# Schizosaccharomyces pombe msp1 Dynamin-like GTPase msp1, mitochondrial

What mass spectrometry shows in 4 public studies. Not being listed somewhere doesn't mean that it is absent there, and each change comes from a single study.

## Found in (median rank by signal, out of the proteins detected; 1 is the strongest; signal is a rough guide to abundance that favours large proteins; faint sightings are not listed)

- cultured cells | no. 1600 of 3000 (2 studies, 1500 to 1600)

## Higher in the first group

- phosphate-free medium for 8 h vs before starvation [Schizosaccharomyces pombe whole-cell lysates]: 1.4x
- phosphate-free medium for 12 h vs before starvation [Schizosaccharomyces pombe whole-cell lysates]: 1.6x
- phosphate-free medium for 24 h vs before starvation [Schizosaccharomyces pombe whole-cell lysates]: 2.1x

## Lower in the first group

- thiamine (3 h, slp1 repression) vs no thiamine (3 h) [fission yeast p41-nmt1:slp1 cells grown in EMM]: 1.7x (n=4)